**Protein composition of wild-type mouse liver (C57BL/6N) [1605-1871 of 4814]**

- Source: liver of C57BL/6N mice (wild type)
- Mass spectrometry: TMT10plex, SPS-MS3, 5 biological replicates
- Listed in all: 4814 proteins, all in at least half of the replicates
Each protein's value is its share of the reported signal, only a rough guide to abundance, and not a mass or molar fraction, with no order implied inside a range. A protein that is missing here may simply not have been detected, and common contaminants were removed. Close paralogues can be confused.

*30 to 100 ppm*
symbol	accession	name
Abcc2	Q8VI47	ATP-binding cassette sub-family C member 2
Abcf2	Q99LE6	ATP-binding cassette sub-family F member 2
Abraxas2	Q3TCJ1	BRISC complex subunit Abraxas 2
Acbd3	Q8BMP6	Golgi resident protein GCP60
Acot3	Q9QYR7	Acyl-coenzyme A thioesterase 3
Acot7	Q91V12	Cytosolic acyl coenzyme A thioester hydrolase
Acp5	Q05117	Tartrate-resistant acid phosphatase type 5
Actr1a	P61164	Alpha-centractin
Acyp1	P56376	Acylphosphatase-1
Adss1	P28650	Adenylosuccinate synthetase isozyme 1
Afmid	Q8K4H1	Kynurenine formamidase
Akap13	E9Q394	A-kinase anchor protein 13
Akr1c20	Q8VC77	Akr1c20 protein
Akr1e2	Q9DCT1	1,5-anhydro-D-fructose reductase
Aldh16a1	Q571I9	Aldehyde dehydrogenase family 16 member A1
Aldoc	P05063	Fructose-bisphosphate aldolase C
Alyref	O08583	THO complex subunit 4
Ap2a1	P17426	AP-2 complex subunit alpha-1
Apex1	P28352	DNA repair nuclease/redox regulator APEX1
Apoc2	Q05020	Apolipoprotein C-II
Apoc3	P33622	Apolipoprotein C-III
Araf	P04627	Serine/threonine-protein kinase A-Raf
Arfgap3	Q9D8S3	ADP-ribosylation factor GTPase-activating protein 3
Arfip1	G5E8V9	Arfaptin-1
Arglu1	Q3UL36	Arginine and glutamate-rich protein 1
Arhgap12	Q8C0D4	Rho GTPase-activating protein 12
Arpin	Q9D0A3	Arpin
Atg3	Q9CPX6	Ubiquitin-like-conjugating enzyme ATG3
Atp11c	Q9QZW0	Phospholipid-transporting ATPase 11C
Atp6v1a	P50516	V-type proton ATPase catalytic subunit A
Atp6v1d	P57746	V-type proton ATPase subunit D
Atp6v1f	Q9D1K2	V-type proton ATPase subunit F
Atp6v1h	Q8BVE3	V-type proton ATPase subunit H
Bag6	Q9Z1R2	Large proline-rich protein BAG6
Baiap2l1	Q9DBJ3	BAR/IMD domain-containing adapter protein 2-like 1
Banf1	O54962	Barrier-to-autointegration factor
Blmh	Q8R016	Bleomycin hydrolase
Bnip3	O55003	BCL2/adenovirus E1B 19 kDa protein-interacting protein 3
Btf3l4	Q9CQH7	Transcription factor BTF3 homolog 4
C8a	Q8K182	Complement component C8 alpha chain
Ca5a	P23589	Carbonic anhydrase 5A, mitochondrial
Capza1	P47753	F-actin-capping protein subunit alpha-1
Casp3	P70677	Caspase-3
Cbx1	P83917	Chromobox protein homolog 1
Cfdp1	O88271	Craniofacial development protein 1
Chd1	P40201	Chromodomain-helicase-DNA-binding protein 1
Chmp1a	Q921W0	Charged multivesicular body protein 1a
Chp1	P61022	Calcineurin B homologous protein 1
Chtop	Q9CY57	Chromatin target of PRMT1 protein
Cisd2	Q9CQB5	CDGSH iron-sulfur domain-containing protein 2
Clmn	Q8C5W0	Calmin
Coa6	Q8BGD8	Cytochrome c oxidase assembly factor 6 homolog
Col18a1	P39061	Collagen alpha-1(XVIII) chain
Cops2	P61202	COP9 signalosome complex subunit 2
Cstf2	Q8BIQ5	Cleavage stimulation factor subunit 2
Cuta	Q9CQ89	Protein CutA
Cwc15	Q9JHS9	Spliceosome-associated protein CWC15 homolog
Cyp2c29	Q64458	Cytochrome P450 2C29
Cyp3a13	Q64464	Cytochrome P450 3A13
Cyp4f14	Q9EP75	Leukotriene-B4 omega-hydroxylase 3
Cyp4f15	Q99N18	Cytochrome P450 CYP4F15
Czib	Q8BHG2	CXXC motif containing zinc binding protein
Dab2	P98078	Disabled homolog 2
Dcaf11	Q91VU6	DDB1- and CUL4-associated factor 11
Dcps	Q9DAR7	m7GpppX diphosphatase
Dcun1d1	Q9QZ73	DCN1-like protein 1
Dis3l2	Q8CI75	DIS3-like exonuclease 2
Dkc1	Q9ESX5	H/ACA ribonucleoprotein complex subunit DKC1
Dnajc2	P54103	DnaJ homolog subfamily C member 2
Dynll2	Q9D0M5	Dynein light chain 2, cytoplasmic
Ebna1bp2	Q9D903	Probable rRNA-processing protein EBP2
Eif1	P48024	Eukaryotic translation initiation factor 1
Eif2b2	Q99LD9	Translation initiation factor eIF2B subunit beta
Eif3e	P60229	Eukaryotic translation initiation factor 3 subunit E
Eif3l	Q8QZY1	Eukaryotic translation initiation factor 3 subunit L
Eif4e	P63073	Eukaryotic translation initiation factor 4E
Eif4g3	Q80XI3	Eukaryotic translation initiation factor 4 gamma 3
Emilin1	Q99K41	EMILIN-1
Endog	O08600	Endonuclease G, mitochondrial
Eps15l1	Q60902	Epidermal growth factor receptor substrate 15-like 1
Exoc7	O35250	Exocyst complex component 7
Fabp7	P51880	Fatty acid-binding protein, brain
Fam162a	Q9D6U8	Protein FAM162A
Fam83h	Q148V8	Protein FAM83H
Fdx2	Q9CPW2	Ferredoxin-2, mitochondrial
Gak	Q99KY4	Cyclin-G-associated kinase
Gale	Q8R059	UDP-glucose 4-epimerase
Galm	Q8K157	Galactose mutarotase
Gas2	P11862	Growth arrest-specific protein 2
Gcc1	Q9D4H2	GRIP and coiled-coil domain-containing protein 1
Gda	Q9R111	Guanine deaminase
Gfm2	Q8R2Q4	Ribosome-releasing factor 2, mitochondrial
Ggct	Q9D7X8	Gamma-glutamylcyclotransferase
Gigyf2	Q6Y7W8	GRB10-interacting GYF protein 2
Gnb1	P62874	Guanine nucleotide-binding protein G(I)/G(S)/G(T) subunit beta-1
Gng5	Q80SZ7	Guanine nucleotide-binding protein G(I)/G(S)/G(O) subunit gamma-5
Gorasp2	Q99JX3	Golgi reassembly-stacking protein 2
Gpld1	O70362	Phosphatidylinositol-glycan-specific phospholipase D
Gstt2	Q61133	Glutathione S-transferase theta-2
Gtf2f2	Q8R0A0	General transcription factor IIF subunit 2
Guk1	Q64520	Guanylate kinase
Hamp2	Q80T19	Hepcidin-2
Hbb-b1	P02088	Hemoglobin subunit beta-1
Hbs1l	Q69ZS7	HBS1-like protein
Hexim1	Q8R409	Protein HEXIM1
Hmox2	O70252	Heme oxygenase 2
Hnmt	Q91VF2	Histamine N-methyltransferase
Hnrnph3	D3Z3N4	Heterogeneous nuclear ribonucleoprotein H3
Ifi35	Q9D8C4	Interferon-induced 35 kDa protein homolog
Ifi47	Q61635	GTP-binding protein
Igkv5-39	A0A075B5M7	Immunoglobulin kappa variable 5-39
Impa1	O55023	Inositol monophosphatase 1
Ipo7	Q9EPL8	Importin-7
Isoc1	Q91V64	Isochorismatase domain-containing protein 1
Itch	Q8C863	E3 ubiquitin-protein ligase Itchy
Kank1	E9Q238	KN motif and ankyrin repeat domains 1
Kif21a	Q9QXL2	Kinesin-like protein KIF21A
Larp7	Q05CL8	La-related protein 7
Lifr	P42703	Leukemia inhibitory factor receptor
Lin7a	Q8JZS0	Protein lin-7 homolog A
Lman2	Q9DBH5	Vesicular integral-membrane protein VIP36
Lrrfip2	Q91WK0	Leucine-rich repeat flightless-interacting protein 2
Lsm6	P62313	U6 snRNA-associated Sm-like protein LSm6
Luzp1	Q8R4U7	Leucine zipper protein 1
Lyn	P25911	Tyrosine-protein kinase Lyn
M6pr	P24668	Cation-dependent mannose-6-phosphate receptor
Macrod1	Q922B1	ADP-ribose glycohydrolase MACROD1
Map2k3	O09110	Dual specificity mitogen-activated protein kinase kinase 3
Map2k4	P47809	Dual specificity mitogen-activated protein kinase kinase 4
Mapre3	Q6PER3	Microtubule-associated protein RP/EB family member 3
Mdp1	Q9D967	Magnesium-dependent phosphatase 1
Micos13	Q8R404	MICOS complex subunit MIC13
Mmaa	Q8C7H1	Methylmalonic aciduria type A homolog, mitochondrial
Mov10	P23249	Putative helicase MOV-10
Mri1	Q9CQT1	Methylthioribose-1-phosphate isomerase
Mrpl16	Q99N93	Large ribosomal subunit protein uL16m
Mrpl28	Q9D1B9	Large ribosomal subunit protein bL28m
Mrpl3	Q99N95	Large ribosomal subunit protein uL3m
Mrpl30	Q9D7N6	Large ribosomal subunit protein uL30m
Mrpl57	Q9CQF8	Large ribosomal subunit protein mL63
Mrps12	O35680	Small ribosomal subunit protein uS12m
Mrps16	Q9CPX7	Small ribosomal subunit protein bS16m
Mrps23	Q8VE22	Small ribosomal subunit protein mS23
Mrps28	Q9CY16	Small ribosomal subunit protein bS1m
Mrps31	Q61733	Small ribosomal subunit protein mS31
Mrps33	Q9D2R8	Small ribosomal subunit protein mS33
Mrps5	Q99N87	Small ribosomal subunit protein uS5m
Mrps7	Q80X85	Small ribosomal subunit protein uS7m
Mtap	Q9CQ65	S-methyl-5'-thioadenosine phosphorylase
Mtif2	Q91YJ5	Translation initiation factor IF-2, mitochondrial
Mtss1	Q8R1S4	Protein MTSS 1
Mtx1	P47802	Metaxin-1
Myg1	Q9JK81	MYG1 exonuclease
Myl12b	Q3THE2	Myosin regulatory light chain 12B
Myo1b	P46735	Unconventional myosin-Ib
Myo1c	Q9WTI7	Unconventional myosin-Ic
Naga	Q9QWR8	Alpha-N-acetylgalactosaminidase
Nans	Q99J77	N-acetylneuraminate-9-phosphate synthase
Ndufab1	Q9CR21	Acyl carrier protein, mitochondrial
Ndufaf1	Q9CWX2	Complex I intermediate-associated protein 30, mitochondrial
Ndufv3	Q3U422	NADH:ubiquinone oxidoreductase core subunit V3
Nelfa	Q8BG30	Negative elongation factor A
Nit1	Q8VDK1	Deaminated glutathione amidase
Npepl1	Q6NSR8	Probable aminopeptidase NPEPL1
Nploc4	P60670	Nuclear protein localization protein 4 homolog
Nsun2	Q1HFZ0	RNA cytosine C(5)-methyltransferase NSUN2
Nubpl	Q9CWD8	Iron-sulfur cluster transfer protein NUBPL
Nudt2	P56380	Bis(5'-nucleosyl)-tetraphosphatase [asymmetrical]
Nudt9	Q8BVU5	ADP-ribose pyrophosphatase, mitochondrial
Nufip2	Q5F2E7	FMR1-interacting protein NUFIP2
Nup153	E9Q3G8	Nuclear pore complex protein Nup153
Nup54	Q8BTS4	Nuclear pore complex protein Nup54
Ogfr	Q99PG2	Opioid growth factor receptor
Oxr1	E9Q0A7	Oxidation resistance protein 1
Paf1	Q8K2T8	RNA polymerase II-associated factor 1 homolog
Pafah1b1	P63005	Platelet-activating factor acetylhydrolase IB subunit beta
Pakap	O54931	PALM2-AKAP2 fusion protein
Pcyox1	Q9CQF9	Prenylcysteine oxidase 1
Pex1	Q5BL07	Peroxisomal ATPase PEX1
Pex39	Q9D727	Peroxisomal biogenesis factor 39
Pfas	Q5SUR0	Phosphoribosylformylglycinamidine synthase
Pfdn6	Q03958	Prefoldin subunit 6
Phyhd1	Q9DB26	Phytanoyl-CoA dioxygenase domain-containing protein 1
Pir	Q9D711	Pirin
Plekha6	Q7TQG1	Pleckstrin homology domain-containing family A member 6
Plekha7	Q3UIL6	Pleckstrin homology domain-containing family A member 7
Pnpla8	Q8K1N1	Calcium-independent phospholipase A2-gamma
Polr2a	P08775	DNA-directed RNA polymerase II subunit RPB1
Ppcs	Q8VDG5	Phosphopantothenate--cysteine ligase
Ppfia1	B2RXW8	Ppfia1 protein
Prpf31	Q8CCF0	U4/U6 small nuclear ribonucleoprotein Prp31
Prpsap1	Q9D0M1	Phosphoribosyl pyrophosphate synthase-associated protein 1
Psmb8	P28063	Proteasome subunit beta type-8
Psmd8	Q9CX56	26S proteasome non-ATPase regulatory subunit 8
Ptbp3	Q8BHD7	Polypyrimidine tract-binding protein 3
Ptgr3	Q8BGC4	Prostaglandin reductase-3
Ptpn23	Q6PB44	Tyrosine-protein phosphatase non-receptor type 23
Pxn	Q8VI36	Paxillin
Rab14	Q91V41	Ras-related protein Rab-14
Rbbp6	P97868	E3 ubiquitin-protein ligase RBBP6
Rbm26	Q6NZN0	RNA-binding protein 26
Rbp1	Q00915	Retinol-binding protein 1
Rbpms	Q9WVB0	RNA-binding protein with multiple splicing
Reep5	Q60870	Receptor expression-enhancing protein 5
Rilp	Q5ND29	Rab-interacting lysosomal protein
Rnase4	Q9JJH1	Ribonuclease 4
Rnf114	Q9ET26	E3 ubiquitin-protein ligase RNF114
Rnpep	Q8VCT3	Aminopeptidase B
Rnps1	Q99M28	RNA-binding protein with serine-rich domain 1
Rps29	P62274	Small ribosomal subunit protein uS14
Sacm1l	Q9EP69	Phosphatidylinositol-3-phosphatase SAC1
Sap18	O55128	Histone deacetylase complex subunit SAP18
Scrib	Q80U72	Protein scribble homolog
Sdsl	Q8R238	Serine dehydratase-like
Sec23a	Q01405	Protein transport protein Sec23A
Sec23ip	Q6NZC7	SEC23-interacting protein
Sec24d	Q6NXL1	SEC24 homolog D, COPII coat complex component
Sec62	Q8BU14	Translocation protein SEC62
Sephs1	Q8BH69	Selenide, water dikinase 1
Sh3gl1	Q62419	Endophilin-A2
Sh3glb1	Q9JK48	Endophilin-B1
Shroom2	A2ALU4	Protein Shroom2
Slc22a27	Q76M72	Solute carrier family 22 member 27
Slc25a10	Q9QZD8	Mitochondrial dicarboxylate carrier
Slirp	Q9D8T7	SRA stem-loop-interacting RNA-binding protein, mitochondrial
Snap29	Q9ERB0	Synaptosomal-associated protein 29
Snrpa	Q62189	U1 small nuclear ribonucleoprotein A
Snu13	Q9D0T1	NHP2-like protein 1
Snw1	Q9CSN1	SNW domain-containing protein 1
Sorbs3	Q9R1Z8	Vinexin
Sri	Q6P069	Sorcin
Srrm1	Q52KI8	Serine/arginine repetitive matrix protein 1
Srsf2	Q62093	Serine/arginine-rich splicing factor 2
Srsf5	O35326	Serine/arginine-rich splicing factor 5
Stard5	Q9EPQ7	StAR-related lipid transfer protein 5
Stom	P54116	Stomatin
Sugt1	Q9CX34	Protein SGT1 homolog
Tbcel	Q8C5W3	Tubulin-specific chaperone cofactor E-like protein
Tcea3	P23881	Transcription elongation factor A protein 3
Tex2	Q6ZPJ0	Testis-expressed protein 2
Thumpd1	Q99J36	THUMP domain-containing protein 1
Thyn1	Q91YJ3	Thymocyte nuclear protein 1
Timm10	P62073	Mitochondrial import inner membrane translocase subunit Tim10
Tmed4	Q8R1V4	Transmembrane emp24 domain-containing protein 4
Tmem214	Q8BM55	Transmembrane protein 214
Tnrc6b	Q8BKI2	Trinucleotide repeat-containing gene 6B protein
Tsg101	Q61187	Tumor susceptibility gene 101 protein
Tsnax	Q9QZE7	Translin-associated protein X
Tut7	Q5BLK4	Terminal uridylyltransferase 7
Txlna	Q6PAM1	Alpha-taxilin
Txndc12	Q9CQU0	Thioredoxin domain-containing protein 12
U2af2	P26369	Splicing factor U2AF 65 kDa subunit
U2surp	Q6NV83	U2 snRNP-associated SURP motif-containing protein
Uba2	Q9Z1F9	SUMO-activating enzyme subunit 2
Ube2v1	Q9CZY3	Ubiquitin-conjugating enzyme E2 variant 1
Ubfd1	Q78JW9	Ubiquitin domain-containing protein UBFD1
Ubr4	A2AN08	E3 ubiquitin-protein ligase UBR4
Ubxn1	Q922Y1	UBX domain-containing protein 1
Ufc1	Q9CR09	Ubiquitin-fold modifier-conjugating enzyme 1
Ufd1	P70362	Ubiquitin recognition factor in ER-associated degradation protein 1
Ugt2b36	Q3UEP4	UDP-glucuronosyltransferase
Unc45a	Q99KD5	Protein unc-45 homolog A
Vps13c	Q8BX70	Intermembrane lipid transfer protein VPS13C
Vps4b	P46467	Vacuolar protein sorting-associated protein 4B
Wars1	P32921	Tryptophan--tRNA ligase, cytoplasmic
Xylb	Q3TNA1	Xylulose kinase
Yars2	Q8BYL4	Tyrosine--tRNA ligase, mitochondrial